Title: CHLRE_01g004000v5 (Uncharacterized protein), Chlamydomonas reinhardtii

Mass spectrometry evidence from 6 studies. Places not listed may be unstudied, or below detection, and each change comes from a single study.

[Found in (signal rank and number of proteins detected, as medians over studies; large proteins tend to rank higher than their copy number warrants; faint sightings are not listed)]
* cultured cells  #2000 of 5300 (5 studies, 1100 to 3000)

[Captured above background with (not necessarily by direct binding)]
* VIPP1-TurboID pull-down vs mCherry-TurboID, ambient conditions, with added biotin, in streptavidin pull-downs of biotinylated proteins from Chlamydomonas reinhardtii UVM4 cells: 4.1-fold (n=3)
* VIPP1-TurboID pull-down vs mCherry-TurboID, both after 2 mM H2O2 for 4 h, with added biotin, in streptavidin pull-downs of biotinylated proteins from Chlamydomonas reinhardtii UVM4 cells: 56-fold (n=3)